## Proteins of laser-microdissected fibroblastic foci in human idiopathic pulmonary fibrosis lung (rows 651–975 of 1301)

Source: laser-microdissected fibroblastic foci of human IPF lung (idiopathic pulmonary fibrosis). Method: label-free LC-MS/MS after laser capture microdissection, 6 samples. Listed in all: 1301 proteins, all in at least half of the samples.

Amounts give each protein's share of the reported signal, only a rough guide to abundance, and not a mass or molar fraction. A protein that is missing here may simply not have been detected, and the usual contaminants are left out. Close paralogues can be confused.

Proteasome subunit beta type-8 (PSMB8): 0.017%, found in 5 of 6; Alpha-1B-glycoprotein (A1BG): 0.017%, found in 5 of 6; Eukaryotic initiation factor 4A-II (EIF4A2): 0.017%; Far upstream element-binding protein 1 (FUBP1): 0.017%; 26S proteasome regulatory subunit 6B (PSMC4): 0.017%; Reticulocalbin-3 (RCN3): 0.017%, found in 5 of 6; cAMP-dependent protein kinase type II-alpha regulatory subunit (PRKAR2A): 0.017%; Tumor protein D54 (TPD52L2): 0.016%; Prolyl 3-hydroxylase 1 (P3H1): 0.016%, found in 4 of 6; MICOS complex subunit MIC60 (IMMT): 0.016%; Heterogeneous nuclear ribonucleoprotein A/B (HNRNPAB): 0.016%, found in 4 of 6.
Src substrate cortactin (CTTN): 0.016%, found in 5 of 6; T-complex protein 1 subunit epsilon (CCT5): 0.016%; 26S proteasome regulatory subunit 8 (PSMC5): 0.016%; Phosphopentomutase (PGM2): 0.016%; Matrix-remodeling-associated protein 5 (MXRA5): 0.016%; 26S proteasome regulatory subunit 6A (PSMC3): 0.016%; Complement component C8 gamma chain (C8G): 0.016%, found in 5 of 6; V-type proton ATPase subunit B, brain isoform (ATP6V1B2): 0.016%; General vesicular transport factor p115 (USO1): 0.016%; Dynactin subunit 1 (DCTN1): 0.016%, found in 5 of 6; Glycogen phosphorylase, brain form (PYGB): 0.016%.
Acetyl-CoA acetyltransferase, mitochondrial (ACAT1): 0.016%; Rab GDP dissociation inhibitor alpha (GDI1): 0.016%; Beta-hexosaminidase subunit alpha (HEXA): 0.016%; Thrombospondin-1 (THBS1): 0.016%, found in 5 of 6; Asporin (ASPN): 0.016%; Serine/arginine-rich splicing factor 10 (SRSF10): 0.016%; Aldehyde dehydrogenase X, mitochondrial (ALDH1B1): 0.016%; Quinone oxidoreductase (CRYZ): 0.016%; Complement factor H (CFH): 0.016%; Proteasome subunit beta type-5 (PSMB5): 0.016%; Dynein light chain roadblock-type 1 (DYNLRB1/DYNLRB2): 0.016%, found in 4 of 6.
Programmed cell death protein 6 (PDCD6): 0.016%; Microtubule-associated protein RP/EB family member 1 (MAPRE1): 0.016%; Vesicular integral-membrane protein VIP36 (LMAN2): 0.016%; UV excision repair protein RAD23 homolog B (RAD23B): 0.016%, found in 4 of 6; Small nuclear ribonucleoprotein G (SNRPG/SNRPGP15): 0.016%, found in 5 of 6; Cell adhesion molecule CEACAM6 (CEACAM6): 0.015%, found in 5 of 6; AP-1 complex subunit gamma-1 (AP1G1): 0.015%; Scaffold protein ILK (ILK): 0.015%, found in 5 of 6; Nuclear mitotic apparatus protein 1 (NUMA1): 0.015%; Bifunctional glutamate/proline--tRNA ligase (EPRS1): 0.015%; Polyadenylate-binding protein 1 (PABPC1/PABPC3): 0.015%.
Delta(3,5)-Delta(2,4)-dienoyl-CoA isomerase, mitochondrial (ECH1): 0.015%; Alcohol dehydrogenase class-3 (ADH5): 0.015%; RNA-splicing ligase RtcB homolog (RTCB): 0.015%; Adenylate kinase 2, mitochondrial (AK2): 0.015%, found in 5 of 6; Histidine-rich glycoprotein (HRG): 0.015%, found in 5 of 6; Bleomycin hydrolase (BLMH): 0.015%, found in 5 of 6; T-complex protein 1 subunit zeta (CCT6A): 0.015%; 26S proteasome non-ATPase regulatory subunit 3 (PSMD3): 0.015%; Integrin alpha-1 (ITGA1): 0.015%, found in 5 of 6; Protein arginine N-methyltransferase 1 (PRMT1): 0.015%, found in 4 of 6; Activated RNA polymerase II transcriptional coactivator p15 (SUB1): 0.015%, found in 4 of 6.
Ras-related protein Rab-5C (RAB5C): 0.015%; Large ribosomal subunit protein eL36 (RPL36): 0.015%, found in 4 of 6; U1 small nuclear ribonucleoprotein A (SNRPA): 0.015%, found in 5 of 6; Glutathione synthetase (GSS): 0.015%, found in 5 of 6; Dolichyl-diphosphooligosaccharide--protein glycosyltransferase subunit MAGT1 (MAGT1): 0.015%, found in 5 of 6; Eukaryotic translation initiation factor 3 subunit A (EIF3A): 0.015%, found in 5 of 6; 5'-3' exonuclease PLD3 (PLD3): 0.015%, found in 5 of 6; 2,4-dienoyl-CoA reductase [(3E)-enoyl-CoA-producing], mitochondrial (DECR1): 0.015%; 26S proteasome regulatory subunit 7 (PSMC2): 0.015%; Leukotriene A-4 hydrolase (LTA4H): 0.015%; Arginine--tRNA ligase, cytoplasmic (RARS1): 0.015%.
Filamin-B (FLNB): 0.015%; Calponin-2 (CNN2): 0.015%, found in 4 of 6; Cellular retinoic acid-binding protein 2 (CRABP2): 0.015%, found in 5 of 6; Glutathione S-transferase omega-1 (GSTO1): 0.014%; Procollagen galactosyltransferase 1 (COLGALT1): 0.014%; Golgi apparatus protein 1 (GLG1): 0.014%; Nascent polypeptide-associated complex subunit alpha, muscle-specific form (NACA): 0.014%, found in 5 of 6; Protein-L-isoaspartate(D-aspartate) O-methyltransferase (PCMT1): 0.014%, found in 5 of 6; Transcription intermediary factor 1-beta (TRIM28): 0.014%; ATP synthase peripheral stalk subunit b, mitochondrial (ATP5PB): 0.014%; 6-phosphogluconolactonase (PGLS): 0.014%, found in 5 of 6.
Ras-related protein Rab-23 (RAB23): 0.014%, found in 4 of 6; 26S proteasome non-ATPase regulatory subunit 14 (PSMD14): 0.014%, found in 5 of 6; Inter-alpha-trypsin inhibitor heavy chain H4 (ITIH4): 0.014%, found in 5 of 6; EF-hand domain-containing protein D2 (EFHD2): 0.014%; Plakophilin-1 (PKP1): 0.014%, found in 5 of 6; Beta-hexosaminidase subunit beta (HEXB): 0.014%, found in 5 of 6; Amine oxidase [flavin-containing] B (MAOB): 0.014%; Lysine--tRNA ligase (KARS1): 0.014%, found in 5 of 6; Lactoylglutathione lyase (GLO1): 0.014%; U6 snRNA-associated Sm-like protein LSm3 (LSM3): 0.014%, found in 4 of 6; EH domain-containing protein 4 (EHD4): 0.014%.
Transcriptional activator protein Pur-alpha (PURA): 0.014%, found in 5 of 6; Aspartate aminotransferase, cytoplasmic (GOT1): 0.014%, found in 5 of 6; Splicing factor 3B subunit 2 (SF3B2): 0.014%; Translationally-controlled tumor protein (TPT1): 0.014%, found in 5 of 6; Apolipoprotein D (APOD): 0.014%, found in 5 of 6; Vasodilator-stimulated phosphoprotein (VASP): 0.014%, found in 5 of 6; Aspartyl aminopeptidase (DNPEP): 0.014%, found in 5 of 6; 2-oxoglutarate dehydrogenase complex component E1 (OGDH): 0.014%, found in 5 of 6; Fatty acid synthase (FASN): 0.014%; Perilipin-3 (PLIN3): 0.014%; V-type proton ATPase subunit E 1 (ATP6V1E1): 0.014%.
Cleavage and polyadenylation specificity factor subunit 5 (NUDT21): 0.014%; Dipeptidyl peptidase 1 (CTSC): 0.014%, found in 4 of 6; Biliverdin reductase A (BLVRA): 0.014%; Complement factor B (CFB): 0.014%; ADP/ATP translocase 3 (SLC25A6): 0.014%, found in 4 of 6; Coatomer subunit gamma-1 (COPG1): 0.013%; Thymosin beta-10 (TMSB10): 0.013%, found in 3 of 6; BOS complex subunit NCLN (NCLN): 0.013%, found in 4 of 6; Pulmonary surfactant-associated protein B (SFTPB): 0.013%, found in 5 of 6; Ras-related protein Rab-21 (RAB21): 0.013%, found in 3 of 6; Syntaxin-7 (STX7): 0.013%, found in 5 of 6.
Tenascin-X (TNXB): 0.013%; ATP synthase F(1) complex subunit gamma, mitochondrial (ATP5F1C): 0.013%; Coagulation factor XIII A chain (F13A1): 0.013%; RNA transcription, translation and transport factor protein (RTRAF): 0.013%; Alpha-aminoadipic semialdehyde dehydrogenase (ALDH7A1): 0.013%; SAP domain-containing ribonucleoprotein (SARNP): 0.013%; Myosin-14 (MYH14): 0.013%; Delta-sarcoglycan (SGCD): 0.013%, found in 5 of 6; Heterogeneous nuclear ribonucleoprotein H (HNRNPH1): 0.013%, found in 4 of 6; Bifunctional purine biosynthesis protein ATIC (ATIC): 0.013%; Fermitin family homolog 2 (FERMT2): 0.013%, found in 5 of 6.
Succinate dehydrogenase [ubiquinone] flavoprotein subunit, mitochondrial (SDHA): 0.013%; Apolipoprotein A-IV (APOA4): 0.013%; Large ribosomal subunit protein uL18 (RPL5): 0.013%, found in 4 of 6; Eukaryotic translation initiation factor 3 subunit D (EIF3D): 0.013%, found in 5 of 6; Dihydropteridine reductase (QDPR): 0.013%, found in 4 of 6; Elongin-B (ELOB): 0.013%; Electron transfer flavoprotein subunit beta (ETFB): 0.013%; Isoleucine--tRNA ligase, cytoplasmic (IARS1): 0.013%; Nuclear transport factor 2 (NUTF2): 0.013%, found in 4 of 6; Ubiquitin carboxyl-terminal hydrolase 5 (USP5): 0.013%, found in 5 of 6; Thioredoxin-related transmembrane protein 1 (TMX1): 0.013%, found in 4 of 6.
BAG family molecular chaperone regulator 2 (BAG2): 0.013%, found in 4 of 6; Eukaryotic translation initiation factor 3 subunit B (EIF3B): 0.013%, found in 5 of 6; Glutamine--tRNA ligase (QARS1): 0.013%; 26S proteasome non-ATPase regulatory subunit 8 (PSMD8): 0.012%, found in 5 of 6; Alpha-adducin (ADD1): 0.012%, found in 5 of 6; S-adenosylmethionine synthase isoform type-2 (MAT2A): 0.012%; HLA class I histocompatibility antigen, B alpha chain (HLA-B): 0.012%, found in 5 of 6; Fructose-1,6-bisphosphatase 1 (FBP1): 0.012%; eIF5-mimic protein 2 (BZW1): 0.012%, found in 4 of 6; MICOS complex subunit MIC19 (CHCHD3): 0.012%, found in 5 of 6; Integrin beta-2 (ITGB2): 0.012%.
Pyruvate dehydrogenase E1 component subunit alpha, somatic form, mitochondrial (PDHA1): 0.012%, found in 5 of 6; Ras-related protein Rab-6A (RAB6A/RAB6B): 0.012%, found in 5 of 6; ADP-ribosylation factor 5 (ARF5): 0.012%, found in 3 of 6; Protein kinase C and casein kinase substrate in neurons protein 2 (PACSIN2): 0.012%, found in 5 of 6; Dynamin-2 (DNM2): 0.012%; Vitamin D-binding protein (GC): 0.012%, found in 5 of 6; GDH/6PGL endoplasmic bifunctional protein (H6PD): 0.012%, found in 5 of 6; Aconitate hydratase, mitochondrial (ACO2): 0.012%; Nck-associated protein 1 (NCKAP1): 0.012%, found in 5 of 6; Splicing factor 3B subunit 1 (SF3B1): 0.012%; Cartilage-associated protein (CRTAP): 0.012%, found in 4 of 6.
Eukaryotic translation initiation factor 6 (EIF6): 0.012%, found in 4 of 6; Fermitin family homolog 3 (FERMT3): 0.012%; Trifunctional enzyme subunit alpha, mitochondrial (HADHA): 0.012%; 26S proteasome non-ATPase regulatory subunit 1 (PSMD1): 0.012%, found in 5 of 6; cAMP-dependent protein kinase type I-alpha regulatory subunit (PRKAR1A): 0.012%; Eukaryotic translation initiation factor 3 subunit F (EIF3F): 0.012%, found in 5 of 6; UTP--glucose-1-phosphate uridylyltransferase (UGP2): 0.011%, found in 5 of 6; Tryptophan--tRNA ligase, cytoplasmic (WARS1): 0.011%; NADH dehydrogenase [ubiquinone] 1 alpha subcomplex subunit 13 (NDUFA13): 0.011%, found in 4 of 6; RuvB-like 1 (RUVBL1): 0.011%, found in 5 of 6; IST1 homolog (IST1): 0.011%.
C4b-binding protein alpha chain (C4BPA): 0.011%, found in 5 of 6; Malectin (MLEC): 0.011%, found in 5 of 6; Beta-glucuronidase (GUSB): 0.011%; LIM and cysteine-rich domains protein 1 (LMCD1): 0.011%, found in 5 of 6; Probable serine carboxypeptidase CPVL (CPVL): 0.011%; Heterogeneous nuclear ribonucleoprotein D-like (HNRNPDL): 0.011%, found in 4 of 6; Dehydrogenase/reductase SDR family member 6 (BDH2): 0.011%, found in 5 of 6; Delta-1-pyrroline-5-carboxylate synthase (ALDH18A1): 0.011%, found in 5 of 6; N(G),N(G)-dimethylarginine dimethylaminohydrolase 1 (DDAH1): 0.011%, found in 3 of 6; ATP-dependent RNA helicase DHX15 (DHX15): 0.011%; Fumarate hydratase, mitochondrial (FH): 0.011%, found in 5 of 6.
Thioredoxin domain-containing protein 17 (TXNDC17): 0.011%, found in 5 of 6; Serine/threonine-protein phosphatase 2A catalytic subunit alpha isoform (PPP2CA/PPP2CB): 0.011%, found in 4 of 6; Synaptogyrin-2 (SYNGR2): 0.011%, found in 4 of 6; C-terminal-binding protein 1 (CTBP1): 0.011%; Hsp90 co-chaperone Cdc37 (CDC37): 0.011%, found in 4 of 6; Cytochrome c oxidase subunit 5B, mitochondrial (COX5B): 0.011%, found in 3 of 6; RNA-binding protein RO60 (RO60): 0.011%, found in 5 of 6; Nicotinamide phosphoribosyltransferase (NAMPT): 0.011%; Neutrophil gelatinase-associated lipocalin (LCN2): 0.011%, found in 4 of 6; Clathrin light chain B (CLTB): 0.011%, found in 4 of 6; Dual specificity protein phosphatase 3 (DUSP3): 0.011%.
V-type proton ATPase subunit G 1 (ATP6V1G1): 0.011%; Protein LYRIC (MTDH): 0.011%, found in 4 of 6; Programmed cell death protein 10 (PDCD10): 0.011%, found in 4 of 6; L-xylulose reductase (DCXR): 0.011%; Coatomer subunit epsilon (COPE): 0.011%, found in 5 of 6; SH3 and PX domain-containing protein 2B (SH3PXD2B): 0.011%; Arachidonate 5-lipoxygenase-activating protein (ALOX5AP): 0.011%, found in 3 of 6; FERM, ARHGEF and pleckstrin domain-containing protein 1 (FARP1): 0.011%, found in 5 of 6; Purine nucleoside phosphorylase (PNP): 0.011%; Thioredoxin reductase 1, cytoplasmic (TXNRD1): 0.011%, found in 5 of 6; Aminopeptidase B (RNPEP): 0.011%, found in 5 of 6.
Threonine--tRNA ligase 1, cytoplasmic (TARS1): 0.011%; Twinfilin-2 (TWF2): 0.011%, found in 4 of 6; Sorting nexin-2 (SNX2): 0.01%; Drebrin-like protein (DBNL): 0.01%; Acyl-coenzyme A thioesterase 1 (ACOT1/ACOT2): 0.01%, found in 3 of 6; Eukaryotic translation initiation factor 3 subunit I (EIF3I): 0.01%, found in 4 of 6; Leucine-rich repeat-containing protein 47 (LRRC47): 0.01%, found in 5 of 6; Plasminogen (PLG): 0.01%, found in 5 of 6; Argininosuccinate synthase (ASS1): 0.01%, found in 5 of 6; Dihydrolipoyl dehydrogenase, mitochondrial (DLD): 0.01%; Extended synaptotagmin-2 (ESYT2): 0.01%, found in 5 of 6.
Adapter molecule crk (CRK): 0.01%, found in 4 of 6; Gamma-adducin (ADD3): 0.01%, found in 5 of 6; DNA damage-binding protein 1 (DDB1): 0.01%; SERPINE1 mRNA-binding protein 1 (SERBP1): 0.01%, found in 4 of 6; Endoplasmic reticulum-Golgi intermediate compartment protein 1 (ERGIC1): 0.01%, found in 5 of 6; Asparagine--tRNA ligase, cytoplasmic (NARS1): 0.01%, found in 5 of 6; Histidine--tRNA ligase, cytoplasmic (HARS1): 0.01%; Pro-cathepsin H (CTSH): 0.01%, found in 5 of 6; Band 4.1-like protein 2 (EPB41L2): 0.01%; Coatomer subunit beta (COPB1): 0.01%; Spermidine synthase (SRM): 0.01%, found in 5 of 6.
Lon protease homolog, mitochondrial (LONP1): 0.01%, found in 5 of 6; Mitochondrial 2-oxoglutarate/malate carrier protein (SLC25A11): 0.01%; Pre-mRNA-processing-splicing factor 8 (PRPF8): 0.01%; Olfactomedin-like protein 1 (OLFML1): 0.01%, found in 5 of 6; 116 kDa U5 small nuclear ribonucleoprotein component (EFTUD2): 0.0099%; Eukaryotic translation initiation factor 3 subunit C (EIF3C/EIF3CL): 0.0099%, found in 5 of 6; Ribosome maturation protein SBDS (SBDS): 0.0098%, found in 4 of 6; Extracellular matrix protein 1 (ECM1): 0.0098%; Intercellular adhesion molecule 1 (ICAM1): 0.0098%, found in 5 of 6; S-formylglutathione hydrolase (ESD): 0.0098%, found in 4 of 6; Core histone macro-H2A.2 (MACROH2A2): 0.0098%, found in 4 of 6.
26S proteasome non-ATPase regulatory subunit 6 (PSMD6): 0.0097%, found in 4 of 6; Vesicle-fusing ATPase (NSF): 0.0097%, found in 5 of 6; Alpha-centractin (ACTR1A): 0.0097%, found in 4 of 6; Dolichyl-diphosphooligosaccharide--protein glycosyltransferase subunit STT3B (STT3B): 0.0097%, found in 5 of 6; Electron transfer flavoprotein subunit alpha, mitochondrial (ETFA): 0.0097%; Alpha-soluble NSF attachment protein (NAPA): 0.0097%; Unconventional myosin-Id (MYO1D): 0.0096%, found in 5 of 6; AP-1 complex subunit beta-1 (AP1B1): 0.0095%; Rho-related GTP-binding protein RhoG (RHOG): 0.0095%, found in 5 of 6; Vacuolar protein sorting-associated protein 26A (VPS26A): 0.0095%, found in 5 of 6; Catenin beta-1 (CTNNB1): 0.0095%.
Heterogeneous nuclear ribonucleoprotein H2 (HNRNPH2): 0.0094%, found in 5 of 6; Phenylalanine--tRNA ligase beta subunit (FARSB): 0.0094%, found in 5 of 6; Transmembrane protein 119 (TMEM119): 0.0094%, found in 3 of 6; ATP synthase F(1) complex subunit delta, mitochondrial (ATP5F1D): 0.0094%, found in 3 of 6; Dynactin subunit 3 (DCTN3): 0.0094%, found in 4 of 6; Laminin subunit beta-1 (LAMB1): 0.0093%, found in 5 of 6; RuvB-like 2 (RUVBL2): 0.0093%; ATP-citrate synthase (ACLY): 0.0093%; Serine--tRNA ligase, cytoplasmic (SARS1): 0.0093%, found in 5 of 6; Nucleoprotein TPR (TPR): 0.0093%, found in 4 of 6; Eukaryotic translation initiation factor 3 subunit L (EIF3L): 0.0092%.
Prolyl 3-hydroxylase 3 (P3H3): 0.0092%, found in 5 of 6; Serine/threonine-protein phosphatase CPPED1 (CPPED1): 0.0092%, found in 5 of 6; Paraspeckle component 1 (PSPC1): 0.0091%, found in 4 of 6; Platelet-activating factor acetylhydrolase IB subunit alpha2 (PAFAH1B2): 0.0091%, found in 4 of 6; Growth factor receptor-bound protein 2 (GRB2): 0.0091%; Dipeptidyl peptidase 2 (DPP7): 0.0091%, found in 5 of 6; Small ribosomal subunit protein eS17 (RPS17): 0.009%, found in 3 of 6; Splicing factor 3A subunit 3 (SF3A3): 0.009%, found in 4 of 6; Tubulin-specific chaperone A (TBCA): 0.009%, found in 4 of 6; ADP-ribosylation factor-like protein 1 (ARL1): 0.009%; Beta-2-syntrophin (SNTB2): 0.009%, found in 5 of 6.
Marginal zone B- and B1-cell-specific protein (MZB1): 0.009%, found in 4 of 6; Creatine kinase B-type (CKB): 0.009%, found in 5 of 6; Serine/threonine-protein phosphatase PP1-alpha catalytic subunit (PPP1CA): 0.009%, found in 4 of 6; Gamma-glutamylcyclotransferase (GGCT): 0.009%, found in 4 of 6; Cartilage oligomeric matrix protein (COMP): 0.009%, found in 4 of 6; Enoyl-CoA hydratase, mitochondrial (ECHS1): 0.009%, found in 5 of 6; Proteasome subunit beta type-9 (PSMB9): 0.0089%, found in 5 of 6; Proteasome subunit alpha type-2 (PSMA2): 0.0089%, found in 5 of 6; 28 kDa heat- and acid-stable phosphoprotein (PDAP1): 0.0089%, found in 5 of 6; Acylamino-acid-releasing enzyme (APEH): 0.0089%; cGMP-dependent protein kinase 1 (PRKG1): 0.0089%, found in 5 of 6.
Dehydrogenase/reductase SDR family member 7 (DHRS7): 0.0089%, found in 4 of 6; Endoplasmic reticulum resident protein 29 (ERP29): 0.0088%, found in 5 of 6; Galectin-3-binding protein (LGALS3BP): 0.0088%, found in 5 of 6; Leucine-rich PPR motif-containing protein, mitochondrial (LRPPRC): 0.0088%; Nidogen-1 (NID1): 0.0088%; Glutaredoxin-1 (GLRX): 0.0088%, found in 4 of 6; Toll-interacting protein (TOLLIP): 0.0087%; Polyadenylate-binding protein 2 (PABPN1): 0.0087%, found in 3 of 6; Peptidyl-prolyl cis-trans isomerase FKBP1A (FKBP1A): 0.0087%, found in 3 of 6; Sorting nexin-1 (SNX1): 0.0087%, found in 5 of 6; Phosphatidylinositol-3-phosphatase SAC1 (SACM1L): 0.0087%, found in 4 of 6.
Heterogeneous nuclear ribonucleoprotein U-like protein 1 (HNRNPUL1): 0.0086%, found in 4 of 6; NADH dehydrogenase [ubiquinone] 1 beta subcomplex subunit 4 (NDUFB4): 0.0086%, found in 4 of 6; Splicing factor U2AF 65 kDa subunit (U2AF2): 0.0086%, found in 5 of 6; NADH-cytochrome b5 reductase 1 (CYB5R1): 0.0086%, found in 5 of 6; Cell cycle and apoptosis regulator protein 2 (CCAR2): 0.0085%; Prothrombin (F2): 0.0085%, found in 5 of 6; Thiol S-methyltransferase TMT1A (TMT1A): 0.0085%, found in 3 of 6; RNA-binding protein EWS (EWSR1): 0.0085%, found in 4 of 6; Serine hydroxymethyltransferase, mitochondrial (SHMT2): 0.0085%, found in 5 of 6; C-1-tetrahydrofolate synthase, cytoplasmic (MTHFD1): 0.0085%; Eukaryotic translation initiation factor 3 subunit G (EIF3G): 0.0085%, found in 4 of 6.
Endophilin-B1 (SH3GLB1): 0.0084%, found in 5 of 6; Kinesin-1 heavy chain (KIF5B): 0.0084%, found in 5 of 6; Galactokinase (GALK1): 0.0084%; Echinoderm microtubule-associated protein-like 4 (EML4): 0.0084%, found in 5 of 6; Alpha-2-HS-glycoprotein (AHSG): 0.0084%, found in 5 of 6; Glypican-1 (GPC1): 0.0084%, found in 4 of 6; Double-stranded RNA-specific adenosine deaminase (ADAR): 0.0084%, found in 3 of 6; Glial fibrillary acidic protein (GFAP): 0.0084%, found in 3 of 6; Guanine nucleotide-binding protein G(i) subunit alpha-3 (GNAI3): 0.0084%, found in 4 of 6; Mitochondrial carrier homolog 2 (MTCH2): 0.0083%, found in 5 of 6; Ethylmalonyl-CoA decarboxylase (ECHDC1): 0.0083%, found in 4 of 6.
NSFL1 cofactor p47 (NSFL1C): 0.0083%, found in 5 of 6; Cytoplasmic dynein 1 intermediate chain 2 (DYNC1I2): 0.0082%, found in 4 of 6; RNA-binding protein 39 (RBM39): 0.0082%, found in 4 of 6; Spliceosome associated factor 3, U4/U6 recycling protein (SART3): 0.0081%; C-terminal-binding protein 2 (CTBP2): 0.0081%, found in 4 of 6; Regulator of nonsense transcripts 1 (UPF1): 0.0081%, found in 5 of 6; Apolipoprotein A-II (APOA2): 0.0081%, found in 5 of 6; Heparin cofactor 2 (SERPIND1): 0.0081%, found in 4 of 6; Exportin-1 (XPO1): 0.0081%, found in 5 of 6; NADPH--cytochrome P450 reductase (POR): 0.008%; Sec1 family domain-containing protein 1 (SCFD1): 0.008%, found in 3 of 6.
Leiomodin-1 (LMOD1): 0.008%, found in 5 of 6; Pyridoxal kinase (PDXK): 0.0079%, found in 4 of 6; U2 small nuclear ribonucleoprotein A' (SNRPA1): 0.0079%, found in 5 of 6; 26S proteasome regulatory subunit 10B (PSMC6): 0.0079%, found in 4 of 6; Catenin delta-1 (CTNND1): 0.0078%; Guanine nucleotide-binding protein G(s) subunit alpha isoforms XLas (GNAS): 0.0078%, found in 4 of 6.